# RCJMB04_23p16 – FABP domain-containing protein in Gallus gallus

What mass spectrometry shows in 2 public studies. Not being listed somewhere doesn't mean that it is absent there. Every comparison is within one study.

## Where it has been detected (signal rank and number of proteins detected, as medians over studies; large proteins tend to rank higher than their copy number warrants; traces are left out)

- breast muscle; no. 570 of 1300 (1 study)
- chondrogenic micromass culture; no. 2900 of 5900 (1 study)

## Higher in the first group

- chondrogenic micromass cultures from chicken embryonic limb bud chondroprogenitor cells | day 15 vs day 1 of chondrogenic culture | 2-fold (n=3)